**DYNC1H1, AAA+ ATPase domain-containing protein, Felis catus**

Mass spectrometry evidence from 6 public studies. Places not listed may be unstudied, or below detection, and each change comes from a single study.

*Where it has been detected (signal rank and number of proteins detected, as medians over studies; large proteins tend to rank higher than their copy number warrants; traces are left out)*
* renal cortex: no. 13 of 2600 (1 study)
* renal medulla: no. 16 of 2400 (1 study)
* brain: no. 210 of 1300 (1 study)
* oocytes: no. 410 of 3200 (1 study)
* heart: no. 360 of 530 (1 study)
* blood serum: no. 980 of 1600 (1 study)
* connective tissue: no. 1200 of 1800 (1 study)
* skeletal muscle: no. 1300 of 2100 (1 study)